# Trypanosoma cruzi Uncharacterized protein (C4B63_43g1033c) [A0A2V2V4X7]

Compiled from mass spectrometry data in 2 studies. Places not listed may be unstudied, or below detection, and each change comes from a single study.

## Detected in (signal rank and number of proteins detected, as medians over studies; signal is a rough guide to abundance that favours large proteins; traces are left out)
* trypomastigotes	rank 1000 of 2300 (1 study)
* cultured cells	rank 2200 of 3300 (1 study)

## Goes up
* Trypanosoma cruzi Sylvio X10 cell culture-derived trypomastigotes from infected H9-C2 cardiomyocyte cultures vs Trypanosoma cruzi Sylvio X10 epimastigotes from axenic culture; cell-derived trypomastigotes vs epimastigotes: 2.6x (n=4)